Arabidopsis thaliana Autophagy protein 5 (ATG5)

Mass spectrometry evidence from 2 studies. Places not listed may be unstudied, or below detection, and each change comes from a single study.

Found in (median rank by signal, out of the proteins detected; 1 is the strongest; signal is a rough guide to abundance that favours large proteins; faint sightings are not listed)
- seedling; rank 3100 of 5800 (1 study)

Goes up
- Arabidopsis thaliana plants | nitrogen starvation vs control with nitrogen, in atg7 knockout | quantified only in atg7 N starvation (n=4)
- Arabidopsis thaliana plants | nitrogen starvation vs control with nitrogen, in atg8 nine-gene mutant | 3× (n=4)